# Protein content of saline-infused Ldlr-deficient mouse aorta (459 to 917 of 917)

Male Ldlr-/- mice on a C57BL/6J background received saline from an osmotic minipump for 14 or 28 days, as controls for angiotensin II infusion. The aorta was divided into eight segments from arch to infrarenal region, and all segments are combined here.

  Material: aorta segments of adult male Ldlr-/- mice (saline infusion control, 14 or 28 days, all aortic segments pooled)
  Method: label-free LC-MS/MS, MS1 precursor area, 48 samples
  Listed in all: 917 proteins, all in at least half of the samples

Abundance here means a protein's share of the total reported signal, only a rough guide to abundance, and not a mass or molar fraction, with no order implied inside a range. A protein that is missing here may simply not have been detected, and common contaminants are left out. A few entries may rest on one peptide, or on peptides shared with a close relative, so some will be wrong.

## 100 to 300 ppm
gene	accession
Acaa1a	Q921H8
Acadsb	Q9DBL1
Ace	P09470
Adh5	P28474
Adk	P55264
Agfg1	Q8K2K6
Ahcy	P50247
Ak2	Q9WTP6
Aldh4a1	Q8CHT0
Anp32a	O35381
Anp32e	P97822
Anpep	P97449
Aqp1	Q02013
Arf3	P61205
Arhgdib	Q61599
Arpc5	Q9CPW4
Atic	Q9CWJ9
Atl3	Q91YH5
Atp1a1	Q8VDN2
Atp2a2	O55143
Bag3	Q9JLV1
Bcap31	Q61335
Bcat2	O35855
Bsg	P18572
Cav2	Q9WVC3
Cbr3	Q8K354
Cct3	P80318
Cct4	P80315
Cct8	P42932
Cdv3	Q4VAA2
Cfl2	P45591
Chchd3	Q9CRB9
Chmp4b	Q9D8B3
Cmpk1	Q9DBP5
Cndp2	Q9D1A2
Cnpy2	Q9QXT0
Coro1b	Q9WUM3
Cox5b	Q9D881
Cox6c	Q9CPQ1
Cpne1	Q8C166
Cryab	P23927
Cst3	P21460
Cygb	Q9CX80
Dctn2	Q99KJ8
Ddx3x	Q62167
Dlat	Q8BMF4
Dync1h1	Q9JHU4
Dync1i2	A2BFF9
Ech1	O35459
Ehd4	Q9EQP2
Eif4a1	P60843
Emd	O08579
Eno3	P21550
Erp44	Q9D1Q6
Esyt1	Q3U7R1
Esyt2	Q3TZZ7
F2	P19221
F3	P20352
Fabp5	Q05816
Fetub	Q9QXC1
Fmod	P50608
Fus	P56959
Gda	Q9R111
Gm10288	D3Z3K1
Gm20547	B8JJN0
Gnas	Q6R0H7
Gnb2	E9QKR0
Gpd2	Q64521
Gyg	K3W4S6
Hnrnpc	Q9Z204
Hnrnpf	Q9Z2X1
Hnrnph1	Q8C2Q7
Hsd17b10	A2AFQ2
Hspa2	P17156
Hspb7	P35385
Iqgap1	Q9JKF1
Itga5	P11688
Itgb3	O54890
Kctd12	Q6WVG3
Khsrp	Q3U0V1
Kpnb1	P70168
Lamb2	Q61292
Lamc1	F8VQJ3
Lrp1	Q91ZX7
Lrrfip1	Q3UZ39
Lta4h	P24527
Lxn	P70202
Macrod1	Q922B1
Manf	Q9CXI5
Map1b	P14873
Mrvi1	G5E8V5
Mtap	Q9CQ65
Mtatp8	P03930
Mtch2	Q791V5
Myh10	Q3UH59
Myh9	Q8VDD5
Naca	P70670
Nampt	Q99KQ4
Ncl	P09405
Ndrg1	Q62433
Ndrg2	Q9QYG0
Ndufa2	Q9CQ75
Ndufa8	Q9DCJ5
Ndufb10	Q9DCS9
Ndufb8	Q9D6J5
Ndufs1	Q91VD9
Ndufs8	Q8K3J1
Ndufv2	Q9D6J6
Nedd4	P46935
Npm1	Q61937
Nucb1	Q02819
Nutf2	P61971
Ostf1	Q62422
P03987	P03987
Pabpc1	P29341
Pacsin2	Q9WVE8
Pafah1b1	P63005
Pafah1b2	Q61206
Pcca	Q91ZA3
Pccb	Q99MN9
Pdcd6ip	Q9WU78
Pecam1	B1ARB3
Pgm1	Q9D0F9
Plcd1	Q8R3B1
Por	P37040
Ppa1	Q9D819
Ppbp	Q9EQI5
Ppib	P24369
Prdx4	O08807
Prkcsh	O08795
Prkg1	P0C605
Psma7	Q9Z2U0
Psmb1	O09061
Psmb4	P99026
Psmb6	Q60692
Psme1	P97371
Ptbp1	P17225
Purb	O35295
Pygb	Q8CI94
Qdpr	Q8BVI4
Rab10	P61027
Rab14	Q91V41
Rab2a	P53994
Rab7a	P51150
Rcn2	Q8BP92
Rnh1	Q91VI7
Rpl10a	Q5XJF6
Rpl12	P35979
Rpl18	P35980
Rpl30	P62889
Rpn1	Q91YQ5
Rps21	Q9CQR2
Rps3a2	D3Z6C3
Rtcb	Q99LF4
Scp2	P32020
Selenbp1	P17563
Sept8	B1AQZ0
Septin9	Q80UG5
Sfpq	Q8VIJ6
Sgce	O70258
Slc25a5	P51881
Sncg	Q9Z0F7
Sorbs1	E9QNA7
Sorbs3	Q9R1Z8
Sparc	P07214
Sri	Q6P069
St13	Q99L47
Syncrip	Q7TMK9
Synpo	E9Q3E2
Tardbp	Q921F2
Tbca	P48428
Tcp1	P11983
Tfg	Q9Z1A1
Thbs1	Q80YQ1
Timm13	P62075
Tmed10	Q9D1D4
Tmem43	Q9DBS1
Tmpo	Q61029
Tnxb	O35452
Tpd52l2	A2AUD5
Tubb2a	Q7TMM9
Tubb6	Q922F4
Txndc17	Q9CQM5
Txndc5	Q91W90
Ube2l3	P68037
Ugp2	Q91ZJ5
Usp5	P56399
Vtn	P29788

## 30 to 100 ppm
gene	accession
Abi3bp	Q59IW6
Acat2	Q8CAY6
Aco1	P28271
Adipoq	Q60994
Adrm1	Q9JKV1
Ahsa1	Q8BK64
Aifm1	Q9Z0X1
Akap12	Q9WTQ5
Akr7a2	Q8CG76
Aldh1a1	P24549
Ank1	Q02357
Anp32b	Q9EST5
Ap2a2	P17427
App	P12023
Arcn1	Q5XJY5
Arpc5l	A3KGQ6
Atp5mf	P56135
Atp5pb	Q9CQQ7
Atp6v1a	P50516
Bin1	O08539
Blmh	Q8R016
C4b	P01029
Camk2d	E9Q1T1
Cbr1	P48758
Cbx3	P23198
Cct5	P80316
Cct7	P80313
Cd9	P40240
Cfi	Q61129
Cisd1	Q91WS0
Clec3b	P43025
Clpp	O88696
Cltb	Q6IRU5
Cma1	A4QPC5
Col4a1	P02463
Col4a2	P08122
Comt	O88587
Copg1	Q9QZE5
Cops8	Q8VBV7
Copz1	P61924
Coq9	Q8K1Z0
Cpt2	P52825
Crat	P47934
Crk	Q64010
Ctsh	P49935
Ctsz	Q9WUU7
Dars1	Q922B2
Dbnl	Q62418
Ddx1	Q91VR5
Ddx39b	Q9Z1N5
Dmd	P11531
Dnaja2	Q9QYJ0
Dnpep	Q9Z2W0
Dpt	Q9QZZ6
Dync1li1	Q8R1Q8
Eci2	Q9WUR2
Ecm1	Q61508
Eef1b	O70251
Efhd1	Q9D4J1
Eif2s1	Q6ZWX6
Eif4a2	P10630
Elavl1	P70372
Elob	P62869
Emc8	O70378
Ephx2	P34914
Epn2	J3QNT7
Eprs1	Q8CGC7
Erp29	P57759
Etfdh	Q921G7
F13a1	Q8BH61
Fabp3	P11404
Fkbp4	P30416
Flnb	Q80X90
Fmo1	P50285
Fmo3	P97501
G6pdx	Q00612
Gamt	O35969
Ganab	Q8BHN3
Glg1	Q61543
Glod4	Q9CPV4
Gm16477	L7N202
Gm20431	E9PY39
Gm6472	J3QJZ3
Gna11	P21278
Gng12	Q9DAS9
Got1	P05201
Gsr	P47791
Gsto1	O09131
Gstt1	Q64471
H1-5	P43276
H2-Q10	P01898
H2az1	P0C0S6
Hibch	Q8QZS1
Hint2	Q9D0S9
Hnrnph2	P70333
Hsph1	Q61699
Htra1	Q9R118
Hyou1	Q9JKR6
Ifitm3	Q9CQW9
Itgav	P43406
Itih1	F8WJ05
Itih2	G3X977
Jph2	Q9ET78
Kank2	Q8BX02
Kif5b	Q61768
Lama4	P97927
Lamp1	P11438
Letm1	Q9Z2I0
Lims2	Q91XD2
Lmnb2	P21619
Lnpep	Q8C129
Lypla1	P97823
M6pr	P24668
Maob	Q8BW75
Map1a	A2ARP8
Map3k20	Q9ESL4
Mapk3	Q63844
Mccc1	Q99MR8
Mccc2	Q3ULD5
Mfap5	Q9QZJ6
Mmut	P16332
Msrb3	Q8BU85
Naxe	Q8K4Z3
Ncam1	P13595
Ndufa10	Q99LC3
Ndufa5	Q9CPP6
Ndufa6	Q9CQZ5
Ndufa7	Q9Z1P6
Ndufb9	Q9CQJ8
Ndufs6	P52503
Ndufv1	Q91YT0
Nme1	P15532
Npnt	Q91V88
Otub1	Q7TQI3
Pak2	Q8CIN4
Pdcd6	P12815
Pdxk	Q8K183
Pfdn2	O70591
Pfkm	P47857
Pfkp	Q8C605
Pgam2	O70250
Phb1	P67778
Phb2	O35129
Phpt1	Q9DAK9
Pin1	Q9QUR7
Plec	Q9QXS1
Plin3	Q9DBG5
Plpbp	Q9Z2Y8
Pon3	Q62087
Ppp1r12b	Q8BG95
Ppp1r7	Q3UM45
Ppp2r2a	Q6P1F6
Prkar1a	Q9DBC7
Psma3	O70435
Psma4	Q9R1P0
Psmc1	P62192
Psmc2	Q8BVQ9
Psmd2	Q8VDM4
Psme2	P97372
Pygm	Q9WUB3
Q91V76	Q91V76
Rab11b	P46638
Rab1b	Q9D1G1
Rap1a	P62835
Rap1b	Q99JI6
Rbpms	Q9WVB0
Reep5	G3X8R0
Rexo2	Q9D8S4
Rhog	P84096
Rpl13a	E9Q5A0
Rpl14	Q9CR57
Rpl23a	P62751
Rpl24	Q8BP67
Rpl4	Q9D8E6
Rpl7	P14148
Rpl8	P62918
Rps10	P63325
Rps14	P62264
Rps27	Q6ZWU9
Rps6	P62754
Rras	P10833
S100a9	P31725
Sarnp	Q9D1J3
Scgb1a1	Q06318
Sec22b	O08547
Sec31a	Q3UPL0
Septin6	Q9R1T4
Serpina3n	G3X8T9
Serpine2	Q07235
Serping1	P97290
Set	Q9EQU5
Sfxn1	Q99JR1
Slc25a1	Q8JZU2
Snap23	Q9D3L3
Snrpd3	P62320
Snrpe	P62305
Snrpf	P62307
Sntb1	Q99L88
Snx1	Q9WV80
Snx18	Q8C788
Snx2	Q9CWK8
Snx3	Q78ZM0
Snx6	Q6P8X1
Spta1	P08032
Srm	Q64674
Srsf1	H7BX95
Srsf2	Q62093
Ssbp1	Q9CYR0
Stk24	Q99KH8
Strap	Q9Z1Z2
Suclg2	Q9Z2I8
Sun2	Q8BJS4
Thrsp	Q62264
Tinagl1	Q99JR5
Tra2b	P62996
Tst	P52196
Txnl1	Q8CDN6
Txnrd1	Q9JMH6
Utrn	E9Q6R7
Vwa5a	Q99KC8

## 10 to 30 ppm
gene	accession
Aldh9a1	Q9JLJ2
Apeh	Q8R146
Apob	E9Q414
Apool	Q78IK4
Arhgap1	A2AH25
Asah1	Q9WV54
Asph	Q8BSY0
Atp1b3	P97370
Cdkn1b	P46414
Clip1	F8WIA1
Clybl	Q8R4N0
Copb1	Q9JIF7
Cope	O89079
Cops4	O88544
Dbt	P53395
Eea1	Q8BL66
Eif3b	Q8JZQ9
Eif3h	Q91WK2
Eif3i	Q9QZD9
Gss	P51855
Hdlbp	Q8VDJ3
Hnrnph3	D3Z3N4
Inhca	Q9DBD0
Lrpap1	P55302
Lrrc59	Q922Q8
Mavs	Q8VCF0
Mcee	Q9D1I5
Nebl	Q9DC07
Nexn	Q7TPW1
Ntn1	O09118
Nucb2	P81117
Pbxip1	Q3TVI8
Psmc4	P54775
Psmc5	P62196
Psmc6	P62334
Rnpep	Q8VCT3
Rock2	F8VPK5
Rpl26	P61255
RTRAF	Q9CQE8
Sec23a	Q01405
Serbp1	Q9CY58
Sgta	Q8BJU0
Snd1	Q78PY7
Snrpg	P62309
Stom	P54116
Stx12	Q9ER00
Tmod3	Q9JHJ0
Tns2	Q8CGB6
Twf1	Q91YR1
Ubap2l	Q80X50
Ubqln2	Q9QZM0